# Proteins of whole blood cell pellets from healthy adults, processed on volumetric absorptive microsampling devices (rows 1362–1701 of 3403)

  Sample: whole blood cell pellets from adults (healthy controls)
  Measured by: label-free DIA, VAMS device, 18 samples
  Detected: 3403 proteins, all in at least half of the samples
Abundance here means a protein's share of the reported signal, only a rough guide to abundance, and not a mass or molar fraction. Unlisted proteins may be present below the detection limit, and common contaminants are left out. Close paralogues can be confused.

CCNY (Cyclin-Y): 26 ppm; MAP4K4 (Mitogen-activated protein kinase kinase kinase kinase 4): 26 ppm; ATE1 (Arginyl-tRNA--protein transferase 1): 26 ppm; NDUFC2 (NADH dehydrogenase [ubiquinone] 1 subunit C2): 26 ppm; C4B (Complement C4-B): 26 ppm; PPP5C (Serine/threonine-protein phosphatase 5): 26 ppm; TSG101 (Tumor susceptibility gene 101 protein): 26 ppm; FTH1 (Ferritin heavy chain): 26 ppm; ANXA3 (Annexin A3): 26 ppm; TAOK3 (Serine/threonine-protein kinase TAO3): 26 ppm; WDR37 (WD repeat-containing protein 37): 26 ppm; GALE (UDP-glucose 4-epimerase): 26 ppm; CAST (Calpastatin): 26 ppm; NUDT4 (Diphosphoinositol polyphosphate phosphohydrolase 2): 26 ppm; GAK (Cyclin-G-associated kinase): 26 ppm.
EIF4A2 (Eukaryotic initiation factor 4A-II): 26 ppm; CHMP3 (Charged multivesicular body protein 3): 26 ppm; GNG2 (Guanine nucleotide-binding protein G(I)/G(S)/G(O) subunit gamma-2): 26 ppm; MAP2K4 (Dual specificity mitogen-activated protein kinase kinase 4): 26 ppm; KIF2A (Kinesin-like protein KIF2A): 26 ppm; LY6G6F (Lymphocyte antigen 6 complex locus protein G6f): 26 ppm; SNX6 (Sorting nexin-6): 26 ppm; MYH10 (Myosin-10): 26 ppm; SOD2 (Superoxide dismutase [Mn], mitochondrial): 25 ppm; SLC27A4 (Long-chain fatty acid transport protein 4): 25 ppm; NDUFA13 (NADH dehydrogenase [ubiquinone] 1 alpha subcomplex subunit 13): 25 ppm; CORO1B (Coronin-1B): 25 ppm; DEFA4 (Defensin alpha 4): 25 ppm; DDB1 (DNA damage-binding protein 1): 25 ppm; VSIR (V-type immunoglobulin domain-containing suppressor of T-cell activation): 25 ppm.
FCGR3B/FCGR3A (Low affinity immunoglobulin gamma Fc region receptor III-B): 25 ppm; SMAD2 (Mothers against decapentaplegic homolog 2): 25 ppm; ATP5F1D (ATP synthase F(1) complex subunit delta, mitochondrial): 25 ppm; STK11 (Serine/threonine-protein kinase STK11): 25 ppm; STAM (Signal transducing adapter molecule 1): 25 ppm; HSD17B11 (Estradiol 17-beta-dehydrogenase 11): 25 ppm; TBC1D17 (TBC1 domain family member 17): 25 ppm; TRIM23 (E3 ubiquitin-protein ligase TRIM23): 25 ppm; GSTM1 (Glutathione S-transferase Mu 1): 25 ppm, seen in 11 of 18; TMEM245 (Transmembrane protein 245): 25 ppm; C7 (Complement component C7): 25 ppm; IGHV3-30/IGHV3-30-5 (Immunoglobulin heavy variable 3-30): 25 ppm; ELMOD2 (ELMO domain-containing protein 2): 25 ppm; YKT6 (Synaptobrevin homolog YKT6): 25 ppm; GOLGA3 (Golgin subfamily A member 3): 25 ppm.
FAM162A (Protein FAM162A): 25 ppm; MCEMP1 (Mast cell-expressed membrane protein 1): 25 ppm; SLC44A1 (Choline transporter-like protein 1): 25 ppm; CTSB (Cathepsin B): 25 ppm; NOMO1 (BOS complex subunit NOMO1): 24 ppm; HMGCL (Hydroxymethylglutaryl-CoA lyase, mitochondrial): 24 ppm; UBE4B (Ubiquitin conjugation factor E4 B): 24 ppm; QDPR (Dihydropteridine reductase): 24 ppm; PSMG1 (Proteasome assembly chaperone 1): 24 ppm; RPL26 (Large ribosomal subunit protein uL24): 24 ppm; PRKAR2A (cAMP-dependent protein kinase type II-alpha regulatory subunit): 24 ppm; NANP (N-acylneuraminate-9-phosphatase): 24 ppm; ZW10 (Centromere/kinetochore protein zw10 homolog): 24 ppm; PPA2 (Inorganic pyrophosphatase 2, mitochondrial): 24 ppm; ICAM2 (Intercellular adhesion molecule 2): 24 ppm.
ARVCF (Splicing regulator ARVCF): 24 ppm; CFB (Complement factor B): 24 ppm; CYP4F3 (Cytochrome P450 4F3): 24 ppm; LCLAT1 (Lysocardiolipin acyltransferase 1): 24 ppm; IGLV8-61 (Immunoglobulin lambda variable 8-61): 24 ppm, seen in 17 of 18; CLTA (Clathrin light chain A): 24 ppm; SERPINA3 (Alpha-1-antichymotrypsin): 24 ppm; SFXN3 (Sideroflexin-3): 24 ppm; DCUN1D1 (DCN1-like protein 1): 24 ppm; PTPRA (Receptor-type tyrosine-protein phosphatase alpha): 24 ppm; MAVS (Mitochondrial antiviral-signaling protein): 24 ppm; DNAJB4 (DnaJ homolog subfamily B member 4): 24 ppm; OSBP2 (Oxysterol-binding protein 2): 24 ppm; DCXR (L-xylulose reductase): 24 ppm; RPL23 (Large ribosomal subunit protein uL14): 24 ppm.
PANK2 (Pantothenate kinase 2, mitochondrial): 24 ppm; CERS2 (Ceramide synthase 2): 23 ppm, seen in 17 of 18; F11 (Coagulation factor XI): 23 ppm; RPL13 (Large ribosomal subunit protein eL13): 23 ppm; UBE2L6 (Ubiquitin/ISG15-conjugating enzyme E2 L6): 23 ppm; BCR (Breakpoint cluster region protein): 23 ppm; ABCA7 (Phospholipid-transporting ATPase ABCA7): 23 ppm; HK3 (Hexokinase-3): 23 ppm; FAM234A (Protein FAM234A): 23 ppm; SMC4 (Structural maintenance of chromosomes protein 4): 23 ppm; EDC4 (Enhancer of mRNA-decapping protein 4): 23 ppm; DNAJB11 (DnaJ homolog subfamily B member 11): 23 ppm; DAGLB (Diacylglycerol lipase-beta): 23 ppm; STOML2 (Stomatin-like protein 2, mitochondrial): 23 ppm; PSME4 (Proteasome activator complex subunit 4): 23 ppm.
BRI3BP (BRI3-binding protein): 23 ppm; PSTPIP2 (Proline-serine-threonine phosphatase-interacting protein 2): 23 ppm; SEC62 (Translocation protein SEC62): 23 ppm; APOBEC3A (DNA dC->dU-editing enzyme APOBEC-3A): 23 ppm; PCYOX1 (Prenylcysteine oxidase 1): 23 ppm; PPM1F (Protein phosphatase 1F): 23 ppm; UQCRQ (Cytochrome b-c1 complex subunit 8): 23 ppm; EPB41L2 (Band 4.1-like protein 2): 23 ppm; TRADD (Tumor necrosis factor receptor type 1-associated DEATH domain protein): 23 ppm; CPOX (Oxygen-dependent coproporphyrinogen-III oxidase, mitochondrial): 23 ppm; GUCD1 (Protein GUCD1): 23 ppm; HDDC2 (5'-deoxynucleotidase HDDC2): 23 ppm; KLKB1 (Plasma kallikrein): 23 ppm; TMEM97 (Sigma intracellular receptor 2): 23 ppm; RPLP2 (Large ribosomal subunit protein P2): 23 ppm.
ATP5MK (ATP synthase F(0) complex subunit k, mitochondrial): 23 ppm; ERBIN (Erbin): 23 ppm; RPS14 (Small ribosomal subunit protein uS11): 22 ppm; EFNB1 (Ephrin-B1): 22 ppm; SPTLC1 (Serine palmitoyltransferase 1): 22 ppm; HMGB3 (High mobility group protein B3): 22 ppm; CYBC1 (Cytochrome b-245 chaperone 1): 22 ppm; ATP6V1G1 (V-type proton ATPase subunit G 1): 22 ppm; RFC1 (Replication factor C subunit 1): 22 ppm; ATP5F1B (ATP synthase F(1) complex subunit beta, mitochondrial): 22 ppm; GLUL (Glutamine synthetase): 22 ppm; STK38L (Serine/threonine-protein kinase 38-like): 22 ppm; UQCRH (Cytochrome b-c1 complex subunit 6, mitochondrial): 22 ppm; PDIA4 (Protein disulfide-isomerase A4): 22 ppm; ERAP1 (Endoplasmic reticulum aminopeptidase 1): 22 ppm.
ARMC6 (Armadillo repeat-containing protein 6): 22 ppm; CYC1 (Cytochrome c1, heme protein, mitochondrial): 22 ppm; APOC4 (Apolipoprotein C-IV): 22 ppm; PARP10 (Protein mono-ADP-ribosyltransferase PARP10): 22 ppm; SELENOP (Selenoprotein P): 22 ppm; TES (Testin): 22 ppm; RPS8 (Small ribosomal subunit protein eS8): 22 ppm; NCAPG (Condensin complex subunit 3): 22 ppm; DPM3 (Dolichol-phosphate mannosyltransferase subunit 3): 22 ppm; CIAO2A (Cytosolic iron-sulfur assembly component 2A): 22 ppm; FBXO4 (F-box only protein 4): 22 ppm; DNAJC5 (DnaJ homolog subfamily C member 5): 22 ppm; TMEM63A (Mechanosensitive cation channel TMEM63A): 22 ppm; ARHGAP1 (Rho GTPase-activating protein 1): 22 ppm; MYCT1 (Myc target protein 1): 22 ppm.
MOB3C (MOB kinase activator 3C): 22 ppm; IFIT5 (Interferon-induced protein with tetratricopeptide repeats 5): 22 ppm; TMCO1 (Calcium load-activated calcium channel): 22 ppm; CHMP1B (Charged multivesicular body protein 1b): 22 ppm; IGLV1-47 (Immunoglobulin lambda variable 1-47): 22 ppm; NBAS (NBAS subunit of NRZ tethering complex): 22 ppm; TMEM43 (Transmembrane protein 43): 22 ppm; NUCB1 (Nucleobindin-1): 21 ppm; HNRNPU (Heterogeneous nuclear ribonucleoprotein U): 21 ppm; SERPIND1 (Heparin cofactor 2): 21 ppm; CNN2 (Calponin-2): 21 ppm; NFIA (Nuclear factor 1 A-type): 21 ppm; ACSL5 (Long-chain-fatty-acid--CoA ligase 5): 21 ppm; IMPACT (Protein IMPACT): 21 ppm; NDUFB4 (NADH dehydrogenase [ubiquinone] 1 beta subcomplex subunit 4): 21 ppm.
DLD (Dihydrolipoyl dehydrogenase, mitochondrial): 21 ppm; PIK3R1 (Phosphatidylinositol 3-kinase regulatory subunit alpha): 21 ppm; TAP2 (Antigen peptide transporter 2): 21 ppm; DCTN2 (Dynactin subunit 2): 21 ppm; CSNK2B (Casein kinase II subunit beta): 21 ppm; SELP (P-selectin): 21 ppm; GNA11/GNAQ (Guanine nucleotide-binding protein subunit alpha-11): 21 ppm, seen in 16 of 18; COPG2 (Coatomer subunit gamma-2): 21 ppm; HNRNPC (Heterogeneous nuclear ribonucleoproteins C1/C2): 21 ppm; VPS26B (Vacuolar protein sorting-associated protein 26B): 21 ppm; FCAR (Immunoglobulin alpha Fc receptor): 21 ppm, seen in 17 of 18; FARSB (Phenylalanine--tRNA ligase beta subunit): 21 ppm; AP3D1 (AP-3 complex subunit delta-1): 21 ppm; MAP3K20 (Mitogen-activated protein kinase kinase kinase 20): 21 ppm; BTF3 (Transcription factor BTF3): 21 ppm.
RAB3IL1 (Guanine nucleotide exchange factor for Rab-3A): 21 ppm; DOK3 (Docking protein 3): 21 ppm; CLCN3 (H(+)/Cl(-) exchange transporter 3): 21 ppm; HP1BP3 (Heterochromatin protein 1-binding protein 3): 21 ppm; ZDHHC14 (Palmitoyltransferase ZDHHC14): 21 ppm; C8B (Complement component C8 beta chain): 21 ppm; NCLN (BOS complex subunit NCLN): 21 ppm; LIN7C (Protein lin-7 homolog C): 21 ppm; FAS (Tumor necrosis factor receptor superfamily member 6): 21 ppm; MICALL2 (MICAL-like protein 2): 20 ppm; LYN (Tyrosine-protein kinase Lyn): 20 ppm; LPCAT2 (Lysophosphatidylcholine acyltransferase 2): 20 ppm; SYNGR1 (Synaptogyrin-1): 20 ppm; EIF3J (Eukaryotic translation initiation factor 3 subunit J): 20 ppm; NAPG (Gamma-soluble NSF attachment protein): 20 ppm.
BIN2 (Bridging integrator 2): 20 ppm; SENP8 (Sentrin-specific protease 8): 20 ppm; TM9SF4 (Transmembrane 9 superfamily member 4): 20 ppm; RPS23 (Small ribosomal subunit protein uS12): 20 ppm; PCYT2 (Ethanolamine-phosphate cytidylyltransferase): 20 ppm; RPS6KB2 (Ribosomal protein S6 kinase beta-2): 20 ppm; HSPB1 (Heat shock protein beta-1): 20 ppm; BCL2L1 (Bcl-2-like protein 1): 20 ppm; LNPEP (Leucyl-cystinyl aminopeptidase): 20 ppm; STX2 (Syntaxin-2): 20 ppm; ANO10 (Anoctamin-10): 20 ppm; ITIH1 (Inter-alpha-trypsin inhibitor heavy chain H1): 20 ppm; CXADR (Coxsackievirus and adenovirus receptor): 20 ppm; CIB1 (Calcium and integrin-binding protein 1): 20 ppm; STK10 (Serine/threonine-protein kinase 10): 20 ppm.
AGT (Angiotensinogen): 20 ppm; H1-0 (Histone H1.0): 20 ppm; SLC7A1 (High affinity cationic amino acid transporter 1): 20 ppm; FHL1 (Four and a half LIM domains protein 1): 20 ppm; VMA21 (Vacuolar ATPase assembly integral membrane protein VMA21): 20 ppm, seen in 17 of 18; RPL28 (Large ribosomal subunit protein eL28): 20 ppm; MAP1S (Microtubule-associated protein 1S): 20 ppm; UBE3A (Ubiquitin-protein ligase E3A): 20 ppm; EIF3E (Eukaryotic translation initiation factor 3 subunit E): 20 ppm; DHRS7B (Dehydrogenase/reductase SDR family member 7B): 20 ppm; LEPROT (Leptin receptor gene-related protein): 20 ppm; SRM (Spermidine synthase): 20 ppm; FAF2 (FAS-associated factor 2): 20 ppm; ARHGAP45 (Rho GTPase-activating protein 45): 20 ppm; M6PR (Cation-dependent mannose-6-phosphate receptor): 20 ppm.
MAN2C1 (Alpha-mannosidase 2C1): 20 ppm; IKBKB (Inhibitor of nuclear factor kappa-B kinase subunit beta): 19 ppm; UBE2F (NEDD8-conjugating enzyme UBE2F): 19 ppm; EIF3A (Eukaryotic translation initiation factor 3 subunit A): 19 ppm; RABGAP1L (Rab GTPase-activating protein 1-like): 19 ppm; AGPAT3 (1-acyl-sn-glycerol-3-phosphate acyltransferase gamma): 19 ppm; AMPD2 (AMP deaminase 2): 19 ppm; SLC11A2 (Natural resistance-associated macrophage protein 2): 19 ppm; ORMDL3 (ORM1-like protein 3): 19 ppm; HTATIP2 (Protein HTATIP2): 19 ppm; YBX1 (Y-box-binding protein 1): 19 ppm; OARD1 (ADP-ribose glycohydrolase OARD1): 19 ppm; HLA-E (HLA class I histocompatibility antigen, alpha chain E): 19 ppm; WDR45 (WD repeat domain phosphoinositide-interacting protein 4): 19 ppm; PKN1 (Serine/threonine-protein kinase N1): 19 ppm.
RNF213 (E3 ubiquitin-protein ligase RNF213): 19 ppm; PIK3R4 (Phosphoinositide 3-kinase regulatory subunit 4): 19 ppm; ATP8A1 (Phospholipid-transporting ATPase IA): 19 ppm; MGAM (Maltase-glucoamylase): 19 ppm; ORM2 (Alpha-1-acid glycoprotein 2): 19 ppm; FCHO2 (F-BAR domain only protein 2): 19 ppm; PSAP (Prosaposin): 19 ppm; DIS3L2 (DIS3-like exonuclease 2): 19 ppm; FKBP4 (Peptidyl-prolyl cis-trans isomerase FKBP4): 19 ppm; GLCE (D-glucuronyl C5-epimerase): 19 ppm; HACE1 (E3 ubiquitin-protein ligase HACE1): 19 ppm; ERGIC2 (Endoplasmic reticulum-Golgi intermediate compartment protein 2): 19 ppm; NEK9 (Serine/threonine-protein kinase Nek9): 19 ppm; ECM1 (Extracellular matrix protein 1): 19 ppm; GIT1 (ARF GTPase-activating protein GIT1): 19 ppm.
CLEC1B (C-type lectin domain family 1 member B): 19 ppm; RNASE2 (Non-secretory ribonuclease): 19 ppm; ENO2 (Gamma-enolase): 19 ppm; FBXL8 (F-box/LRR-repeat protein 8): 19 ppm; ATP2C1 (Calcium-transporting ATPase type 2C member 1): 19 ppm; CAB39 (Calcium-binding protein 39): 19 ppm; C5AR1 (C5a anaphylatoxin chemotactic receptor 1): 19 ppm; RO60 (RNA-binding protein RO60): 19 ppm; P2RX1 (P2X purinoceptor 1): 19 ppm; TOMM40 (Mitochondrial import receptor subunit TOM40 homolog): 19 ppm; CD46 (Membrane cofactor protein): 18 ppm; ANPEP (Aminopeptidase N): 18 ppm; SLC22A23 (Solute carrier family 22 member 23): 18 ppm; ECH1 (Delta(3,5)-Delta(2,4)-dienoyl-CoA isomerase, mitochondrial): 18 ppm; APCS (Serum amyloid P-component): 18 ppm.
PIK3CB (Phosphatidylinositol 4,5-bisphosphate 3-kinase catalytic subunit beta isoform): 18 ppm; CD38 (ADP-ribosyl cyclase/cyclic ADP-ribose hydrolase 1): 18 ppm; RPS11 (Small ribosomal subunit protein uS17): 18 ppm; LAP3 (Cytosol aminopeptidase): 18 ppm; COPG1 (Coatomer subunit gamma-1): 18 ppm; EEFSEC (Selenocysteine-specific elongation factor): 18 ppm; SCFD2 (Sec1 family domain-containing protein 2): 18 ppm; ANKRD54 (Ankyrin repeat domain-containing protein 54): 18 ppm; TOMM5 (Mitochondrial import receptor subunit TOM5 homolog): 18 ppm; EPS15L1 (Epidermal growth factor receptor substrate 15-like 1): 18 ppm; STEAP3 (Metalloreductase STEAP3): 18 ppm; NGLY1 (Peptide-N(4)-(N-acetyl-beta-glucosaminyl)asparagine amidase): 18 ppm; SBF1 (Myotubularin-related protein 5): 18 ppm; F8A1 (40-kDa huntingtin-associated protein): 18 ppm; CNPY2 (Protein canopy homolog 2): 18 ppm.
ECE1 (Endothelin-converting enzyme 1): 18 ppm; RPL18A (Large ribosomal subunit protein eL20): 18 ppm; RER1 (Protein RER1): 18 ppm; NME2 (Nucleoside diphosphate kinase B): 18 ppm; FMNL1 (Formin-like protein 1): 18 ppm; PRDX4 (Peroxiredoxin-4): 18 ppm; SLC66A2 (Solute carrier family 66 member 2): 18 ppm; MAN1A1 (Mannosyl-oligosaccharide 1,2-alpha-mannosidase IA): 18 ppm; RUFY1 (RUN and FYVE domain-containing protein 1): 18 ppm; RBM8A (RNA-binding protein 8A): 18 ppm; PAK2 (Serine/threonine-protein kinase PAK 2): 18 ppm; RPS13 (Small ribosomal subunit protein uS15): 18 ppm; MACROD1 (ADP-ribose glycohydrolase MACROD1): 18 ppm; ALOX12 (Polyunsaturated fatty acid lipoxygenase ALOX12): 18 ppm; SEPTIN2 (Septin-2): 17 ppm.
TMEM33 (Transmembrane protein 33): 17 ppm; SAMM50 (Sorting and assembly machinery component 50 homolog): 17 ppm; RAP1GAP2 (Rap1 GTPase-activating protein 2): 17 ppm; TRIM25 (E3 ubiquitin/ISG15 ligase TRIM25): 17 ppm; HDAC6 (Protein deacetylase HDAC6): 17 ppm; DHX15 (ATP-dependent RNA helicase DHX15): 17 ppm; RTN1 (Reticulon-1): 17 ppm; EIF2D (Eukaryotic translation initiation factor 2D): 17 ppm; NDUFA9 (NADH dehydrogenase [ubiquinone] 1 alpha subcomplex subunit 9, mitochondrial): 17 ppm; PLSCR3 (Phospholipid scramblase 3): 17 ppm; UNC45A (Protein unc-45 homolog A): 17 ppm; MINDY3 (Ubiquitin carboxyl-terminal hydrolase MINDY-3): 17 ppm; UBE4A (Ubiquitin conjugation factor E4 A): 17 ppm; LEMD2 (LEM domain-containing protein 2): 17 ppm; GYG1 (Glycogenin-1): 17 ppm.
FH (Fumarate hydratase, mitochondrial): 17 ppm; ARHGAP17 (Rho GTPase-activating protein 17): 17 ppm; SELENOT (Thioredoxin reductase-like selenoprotein T): 17 ppm; TSC22D4 (TSC22 domain family protein 4): 17 ppm; DAZAP1 (DAZ-associated protein 1): 17 ppm; AGFG1 (Arf-GAP domain and FG repeat-containing protein 1): 17 ppm; SARS1 (Serine--tRNA ligase, cytoplasmic): 17 ppm; VKORC1L1 (Vitamin K epoxide reductase complex subunit 1-like protein 1): 17 ppm; MYO9B (Unconventional myosin-IXb): 17 ppm; MVP (Major vault protein): 17 ppm; NARS1 (Asparagine--tRNA ligase, cytoplasmic): 17 ppm; KLC4 (Kinesin light chain 4): 17 ppm; EXOC2 (Exocyst complex component 2): 17 ppm; PDLIM7 (PDZ and LIM domain protein 7): 17 ppm; ATP7B (Copper-transporting ATPase 2): 17 ppm.
PRKCA (Protein kinase C alpha type): 17 ppm; MAPK3/MAPK1 (Mitogen-activated protein kinase 3): 17 ppm; TFRC (Transferrin receptor protein 1): 17 ppm; BLMH (Bleomycin hydrolase): 17 ppm; MMP9 (Matrix metalloproteinase-9): 17 ppm; ELOC (Elongin-C): 17 ppm; CRKL (Crk-like protein): 17 ppm; CTBP1 (C-terminal-binding protein 1): 17 ppm; ZDHHC2 (Palmitoyltransferase ZDHHC2): 17 ppm; PTTG1IP (Pituitary tumor-transforming gene 1 protein-interacting protein): 17 ppm; OPA1 (Dynamin-like GTPase OPA1, mitochondrial): 17 ppm; ARAF (Serine/threonine-protein kinase A-Raf): 17 ppm; SRSF3 (Serine/arginine-rich splicing factor 3): 17 ppm; NPLOC4 (Nuclear protein localization protein 4 homolog): 16 ppm; SLC25A11 (Mitochondrial 2-oxoglutarate/malate carrier protein): 16 ppm.
NEK7 (Serine/threonine-protein kinase Nek7): 16 ppm; NAPB (Beta-soluble NSF attachment protein): 16 ppm; PDLIM1 (PDZ and LIM domain protein 1): 16 ppm; EXOC4 (Exocyst complex component 4): 16 ppm; PZP (Pregnancy zone protein): 16 ppm, seen in 16 of 18; CALU (Calumenin): 16 ppm; NAA50 (N-alpha-acetyltransferase 50): 16 ppm; STX6 (Syntaxin-6): 16 ppm; TBC1D13 (TBC1 domain family member 13): 16 ppm; CKAP5 (Cytoskeleton-associated protein 5): 16 ppm.